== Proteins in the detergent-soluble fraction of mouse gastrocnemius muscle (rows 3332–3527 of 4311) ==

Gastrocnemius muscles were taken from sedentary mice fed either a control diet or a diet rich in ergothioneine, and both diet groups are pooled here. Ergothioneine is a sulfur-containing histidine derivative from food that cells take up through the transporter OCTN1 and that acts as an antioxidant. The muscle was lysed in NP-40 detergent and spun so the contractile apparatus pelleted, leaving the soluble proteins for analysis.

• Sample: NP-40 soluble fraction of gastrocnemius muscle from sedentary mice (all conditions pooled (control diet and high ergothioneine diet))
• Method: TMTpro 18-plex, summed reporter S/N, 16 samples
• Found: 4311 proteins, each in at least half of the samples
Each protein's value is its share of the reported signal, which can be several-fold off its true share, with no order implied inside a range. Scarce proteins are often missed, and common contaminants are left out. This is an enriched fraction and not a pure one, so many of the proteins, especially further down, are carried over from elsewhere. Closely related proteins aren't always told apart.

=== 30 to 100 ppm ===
Ap4m1 (AP-4 complex subunit mu-1): usual location: Golgi and early endosome; Apob (Apolipoprotein B-100): usual location: cytoplasm and secreted; Bccip (BRCA2 and CDKN1A-interacting protein): usual location: nucleus and cytoplasm; Dph5 (Diphthine methyl ester synthase); Dynll1 (Dynein light chain 1, cytoplasmic): usual location: cytoplasm and cytoskeleton; Fbxl4 (F-box/LRR-repeat protein 4): usual location: cytoplasm and nucleus; Fryl (FRY-like transcription coactivator); Gnb1 (Guanine nucleotide-binding protein G(I)/G(S)/G(T) subunit beta-1); Mocs1 (Molybdenum cofactor biosynthesis protein 1); Mrpl22 (Large ribosomal subunit protein uL22m): usual location: mitochondrion; Mrps25 (Small ribosomal subunit protein mS25): usual location: mitochondrion; Mt-Cyb (Cytochrome b): usual location: mitochondrion; Nsun6 (tRNA (cytosine(72)-C(5))-methyltransferase NSUN6): usual location: cytoplasm; P01726 (Ig lambda-1 chain V region H2020); Pus1 (Pseudouridylate synthase 1 homolog): usual location: nucleus and cytoplasm; Septin5 (Septin-5): usual location: cytoplasm and cytoskeleton; Sparc (SPARC): usual location: secreted and extracellular space; Ubtd1 (Ubiquitin domain-containing protein 1).

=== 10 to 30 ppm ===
Aaas (Aladin): usual location: nucleus and nuclear pore complex; Abhd10 (Palmitoyl-protein thioesterase ABHD10, mitochondrial): usual location: mitochondrion; Abhd5 (1-acylglycerol-3-phosphate O-acyltransferase ABHD5): usual location: cytoplasm and lipid droplet; Ablim2 (Actin-binding LIM protein 2): usual location: cytoplasm; Actn2 (Alpha-actinin-2): usual location: cytoplasm and myofibril; Actr1b (Beta-centractin): usual location: cytoplasm and cytoskeleton; Adgre5 (Adhesion G protein-coupled receptor E5): usual location: cell membrane and secreted; Afap1l2 (Actin filament-associated protein 1-like 2): usual location: cytoplasm.
Ak5 (Adenylate kinase isoenzyme 5): usual location: cytoplasm; Akt1 (RAC-alpha serine/threonine-protein kinase): usual location: cytoplasm and nucleus; Ankrd28 (Serine/threonine-protein phosphatase 6 regulatory ankyrin repeat subunit A): usual location: nucleus and nucleoplasm; Ap3m1 (AP-3 complex subunit mu-1): usual location: Golgi and cytoplasmic vesicle membrane; Ap3s2 (AP-3 complex subunit sigma-2): usual location: Golgi and cytoplasmic vesicle membrane; Appl2 (DCC-interacting protein 13-beta): usual location: early endosome membrane and nucleus; Aqp1 (Aquaporin-1): usual location: cell membrane; Arfgef2 (Brefeldin A-inhibited guanine nucleotide-exchange protein 2): usual location: cytoplasm and membrane.
Asb16 (Ankyrin repeat and SOCS box protein 16); Ascc3 (Activating signal cointegrator 1 complex subunit 3): usual location: nucleus and cytoplasm; Atp1b4 (Protein ATP1B4): usual location: nucleus; Atp7a (Copper-transporting ATPase 1): usual location: Golgi and cell membrane; Atxn2 (Ataxin-2): usual location: cytoplasm; Capza1 (F-actin-capping protein subunit alpha-1): usual location: cytoplasm and cytoskeleton; Capza2 (F-actin-capping protein subunit alpha-2); Cd38 (ADP-ribosyl cyclase/cyclic ADP-ribose hydrolase 1): usual location: membrane.
Cdh15 (Cadherin-15): usual location: cell membrane; Cds2 (Phosphatidate cytidylyltransferase 2): usual location: endoplasmic reticulum; Cers1 (Ceramide synthase 1): usual location: endoplasmic reticulum; Chmp1a (Charged multivesicular body protein 1a): usual location: cytoplasm and endosome membrane; Chp1 (Calcineurin B homologous protein 1): usual location: nucleus and cytoplasm; Cntfr (Ciliary neurotrophic factor receptor subunit alpha): usual location: cell membrane; Col12a1 (Collagen alpha-1(XII) chain): usual location: secreted and extracellular space; Col6a6 (Collagen alpha-6(VI) chain): usual location: secreted and extracellular space.
Commd2 (COMM domain-containing protein 2): usual location: cytoplasm; Commd5 (COMM domain-containing protein 5): usual location: nucleus and cytoplasm; Coro1a (Coronin-1A): usual location: cytoplasm and cytoskeleton; Coro1b (Coronin-1B): usual location: cytoplasm and cytoskeleton; Cpn2 (Carboxypeptidase N subunit 2): usual location: secreted; Creld1 (Protein disulfide isomerase Creld1): usual location: membrane; Csnk2a2 (Casein kinase II subunit alpha'): usual location: nucleus and cytoplasm; Csnk2b (Casein kinase II subunit beta): usual location: nucleus.
Ctsc (Dipeptidyl peptidase 1): usual location: lysosome; Cuedc2 (CUE domain-containing protein 2): usual location: cytoplasm and nucleus; Cul7 (Cullin-7): usual location: cytoplasm and cytoskeleton; Daglb (Diacylglycerol lipase-beta): usual location: cell membrane; Dcaf7 (DDB1- and CUL4-associated factor 7): usual location: cytoplasm and nucleus; Ddt (D-dopachrome decarboxylase): usual location: cytoplasm; Ddx23 (DEAD (Asp-Glu-Ala-Asp) box polypeptide 23); Ddx39a (ATP-dependent RNA helicase DDX39A): usual location: nucleus and cytoplasm.
Dffa (DNA fragmentation factor subunit alpha): usual location: cytoplasm; Dgat1 (Diacylglycerol O-acyltransferase 1): usual location: endoplasmic reticulum; Dip2b (Disco-interacting protein 2 homolog B): usual location: cell projection and dendrite; Dnajc16 (DnaJ homolog subfamily C member 16): usual location: endoplasmic reticulum; Dnph1 (5-hydroxymethyl-dUMP N-hydrolase): usual location: cytoplasm and nucleus; Elp2 (Elongator complex protein 2): usual location: cytoplasm and nucleus; Elp3 (Elongator complex protein 3): usual location: cytoplasm and nucleus; Ermp1 (Endoplasmic reticulum metallopeptidase 1): usual location: endoplasmic reticulum.
Fam120b (Constitutive coactivator of peroxisome proliferator-activated receptor gamma): usual location: nucleus; Fastkd2 (FAST kinase domain-containing protein 2, mitochondrial): usual location: mitochondrion; Fgf13 (Fibroblast growth factor 13): usual location: cell projection and filopodium; Fmc1 (Protein FMC1 homolog): usual location: mitochondrion; Fmnl1 (Formin-like protein 1): usual location: cytoplasm and cell membrane; Gabpa (GA-binding protein alpha chain): usual location: nucleus; Gak (Cyclin-G-associated kinase): usual location: cytoplasm and perinuclear region; Gltp (Glycolipid transfer protein): usual location: cytoplasm.
Golga3 (Golgin subfamily A member 3): usual location: cytoplasm and Golgi; Gpr108 (Protein GPR108): usual location: Golgi; Gucy1a1 (Guanylate cyclase soluble subunit alpha-1): usual location: cytoplasm; Hacd3 (Very-long-chain (3R)-3-hydroxyacyl-CoA dehydratase 3): usual location: endoplasmic reticulum; Hectd3 (E3 ubiquitin-protein ligase HECTD3): usual location: cytoplasm and perinuclear region; Hmgb2 (High mobility group protein B2): usual location: nucleus and chromosome; Hykk (Hydroxylysine kinase): usual location: cytoplasm; Hypk (Huntingtin-interacting protein K): usual location: nucleus and cytoplasm.
Idi1 (Isopentenyl-diphosphate Delta-isomerase 1): usual location: peroxisome; Ikbip (Inhibitor of nuclear factor kappa-B kinase-interacting protein); Ipo13 (Importin-13): usual location: cytoplasm and nucleus; Irgq (Immunity-related GTPase family Q protein): usual location: lysosome and cytoplasmic vesicle; Jak1 (Tyrosine-protein kinase); Kidins220 (Kinase D-interacting substrate 220); Kptn (KICSTOR complex protein kaptin): usual location: lysosome and cell projection; Ldah (Lipid droplet-associated hydrolase): usual location: lipid droplet and endoplasmic reticulum.
Lmo7 (LIM domain only 7); Lonp2 (Lon protease homolog 2, peroxisomal): usual location: peroxisome; Lyrm7 (Complex III assembly factor LYRM7): usual location: mitochondrion; M6pr (Cation-dependent mannose-6-phosphate receptor): usual location: lysosome; Mapk8 (Mitogen-activated protein kinase 8): usual location: cytoplasm and nucleus; Mbl2 (Mannose-binding protein C): usual location: secreted; Mcmbp (Mini-chromosome maintenance complex-binding protein): usual location: nucleus; Mif (Macrophage migration inhibitory factor): usual location: secreted and cytoplasm.
Mknk2 (MAP kinase-interacting serine/threonine-protein kinase 2): usual location: cytoplasm and nucleus; Mlip (Muscular LMNA-interacting protein): usual location: nucleus and pml body; Mrpl50 (Large ribosomal subunit protein mL50): usual location: mitochondrion; Mrps14 (Small ribosomal subunit protein uS14m): usual location: mitochondrion; Mrps7 (Small ribosomal subunit protein uS7m): usual location: mitochondrion; Msrb3 (Methionine-R-sulfoxide reductase B3, mitochondrial): usual location: endoplasmic reticulum; Mydgf (Myeloid-derived growth factor): usual location: secreted and endoplasmic reticulum; Naa16 (N-alpha-acetyltransferase 16, NatA auxiliary subunit).
Napepld (N-acyl-phosphatidylethanolamine-hydrolyzing phospholipase D): usual location: Golgi and early endosome membrane; Ncor2 (Nuclear receptor corepressor 2): usual location: nucleus; Nemf (Ribosome quality control complex subunit NEMF): usual location: cytoplasm and cytosol; Nf2 (Merlin): usual location: cell membrane and cell projection; Nherf2 (Na(+)/H(+) exchange regulatory cofactor NHE-RF2): usual location: endomembrane system and nucleus; Nudt4 (Diphosphoinositol polyphosphate phosphohydrolase 2): usual location: cytoplasm; Nudt6 (Nucleoside diphosphate-linked moiety X motif 6): usual location: cytoplasm and nucleus; Nudt7 (Peroxisomal coenzyme A diphosphatase NUDT7): usual location: peroxisome.
Oxa1l (Mitochondrial inner membrane protein OXA1L): usual location: mitochondrion; Pbdc1 (Protein PBDC1); Pcmtd2 (Protein-L-isoaspartate O-methyltransferase domain-containing protein 2): usual location: cytoplasm; Pcnp (PEST proteolytic signal-containing nuclear protein): usual location: nucleus; Pfdn1 (Prefoldin subunit 1); Phlda3 (Pleckstrin homology-like domain family A member 3): usual location: cytoplasm and membrane; Phyhd1 (Phytanoyl-CoA dioxygenase domain-containing protein 1); Pik3ca (Phosphatidylinositol 4,5-bisphosphate 3-kinase catalytic subunit alpha isoform).
Pik3r1 (Phosphatidylinositol 3-kinase regulatory subunit alpha); Plp1 (Myelin proteolipid protein): usual location: cell membrane and myelin membrane; Pofut2 (GDP-fucose protein O-fucosyltransferase 2): usual location: endoplasmic reticulum and Golgi; Ppl (Periplakin): usual location: cell junction and desmosome; Ppp1ca (Serine/threonine-protein phosphatase PP1-alpha catalytic subunit): usual location: cytoplasm and nucleus; Ppp1r14c (Protein phosphatase 1 regulatory subunit 14C): usual location: endomembrane system; Ppt1 (Palmitoyl-protein thioesterase 1): usual location: lysosome and secreted; Psmg1 (Proteasome assembly chaperone 1): usual location: cytoplasm and endoplasmic reticulum.
Pycr3 (Pyrroline-5-carboxylate reductase 3): usual location: cytoplasm; Rab3c (Ras-related protein Rab-3C): usual location: cell membrane; Rab3ip (Rab-3A-interacting protein): usual location: cytoplasm and nucleus; Rab9a (Ras-related protein Rab-9A): usual location: cell membrane and endoplasmic reticulum; Ranbp9 (Ran-binding protein 9): usual location: cytoplasm and cell membrane; Rasa1 (RAS p21 protein activator 1); Rbm17 (Splicing factor 45): usual location: nucleus; Rcn1 (Reticulocalbin-1): usual location: endoplasmic reticulum.
Rdh11 (Retinol dehydrogenase 11): usual location: endoplasmic reticulum; Retsat (All-trans-retinol 13,14-reductase): usual location: endoplasmic reticulum; Rftn1 (Raftlin): usual location: cell membrane and cytoplasm; Rhoa (Transforming protein RhoA): usual location: cell membrane and cytoplasm; Rprd1b (Regulation of nuclear pre-mRNA domain-containing protein 1B): usual location: nucleus; Rrm2b (Ribonucleoside-diphosphate reductase subunit M2 B): usual location: cytoplasm and nucleus; S100a4 (Protein S100-A4): usual location: secreted and nucleus; Scamp1 (Secretory carrier-associated membrane protein 1): usual location: Golgi and recycling endosome membrane.
Scyl1 (N-terminal kinase-like protein): usual location: cytoplasm and cytoskeleton; Sec24d (Sec24-related gene family, member D (S. cerevisiae)); Selenof (Selenoprotein F): usual location: endoplasmic reticulum; Sh3bgrl (Adapter Sh3bgrl): usual location: cytoplasm and cytosol; Shoc2 (Leucine-rich repeat protein SHOC-2): usual location: cytoplasm and nucleus; Slc25a1 (Tricarboxylate transport protein, mitochondrial): usual location: mitochondrion; Slc25a16 (Solute carrier family 25 member 16): usual location: mitochondrion; Slc25a25 (Mitochondrial adenyl nucleotide antiporter SLC25A25): usual location: mitochondrion.
Slc44a1 (Choline transporter-like protein 1): usual location: cell membrane and mitochondrion; Slc9a1 (Sodium/hydrogen exchanger 1): usual location: cell membrane and basolateral cell membrane; Smc1a (Structural maintenance of chromosomes protein 1A): usual location: nucleus and chromosome; Smco1 (Single-pass membrane and coiled-coil domain-containing protein 1): usual location: membrane; Snca (Alpha-synuclein): usual location: cytoplasm and membrane; Snrpd1 (Small nuclear ribonucleoprotein Sm D1): usual location: cytoplasm and cytosol; Sod3 (Extracellular superoxide dismutase [Cu-Zn]): usual location: secreted and extracellular space; Sort1 (Sortilin): usual location: Golgi and endosome membrane.
Sparcl1 (SPARC-like protein 1): usual location: secreted and extracellular space; Spcs3 (Signal peptidase complex subunit 3): usual location: endoplasmic reticulum; Specc1l (Cytospin-A): usual location: cytoplasm and cytoskeleton; Spon1 (Spondin-1): usual location: secreted and extracellular space; Srgap2 (SLIT-ROBO Rho GTPase-activating protein 2): usual location: cell membrane and cell projection; Stard9 (StAR-related lipid transfer protein 9): usual location: cytoplasm and cytoskeleton; Stom (Stomatin): usual location: cell membrane and cytoplasm; Stx6 (Syntaxin-6): usual location: Golgi and recycling endosome membrane.
Timm17a (Mitochondrial import inner membrane translocase subunit Tim17-A): usual location: mitochondrion; Tjp1 (Tight junction protein 1): usual location: cell membrane and cell junction; Tmem63b (Mechanosensitive cation channel TMEM63B): usual location: cell membrane and endoplasmic reticulum; Tmlhe (Trimethyllysine dioxygenase, mitochondrial): usual location: mitochondrion; Tmod4 (Tropomodulin-4): usual location: cytoplasm and cytoskeleton; Tom1l1 (TOM1-like protein 1): usual location: Golgi and endosome membrane; Tpd52 (Tumor protein D52); Tpk1 (Thiamine pyrophosphokinase 1).
Trim25 (E3 ubiquitin/ISG15 ligase TRIM25): usual location: cytoplasm and stress granule; Trmu (Mitochondrial tRNA-specific 2-thiouridylase 1): usual location: mitochondrion; Ttc7b (Tetratricopeptide repeat protein 7B): usual location: cytoplasm and cytosol; Txndc9 (Thioredoxin domain-containing protein 9): usual location: cytoplasm and nucleus; Ugt1a1 (UDP-glucuronosyltransferase 1A1): usual location: endoplasmic reticulum; Ulk3 (Serine/threonine-protein kinase ULK3): usual location: cytoplasm; Uqcc4 (Ubiquinol-cytochrome c reductase complex assembly factor 4): usual location: mitochondrion; Usp28 (Ubiquitin carboxyl-terminal hydrolase 28): usual location: nucleus and nucleoplasm.
Xpnpep3 (Xaa-Pro aminopeptidase 3): usual location: mitochondrion and cytoplasm; Ybx1 (Y-box-binding protein 1): usual location: cytoplasm and nucleus.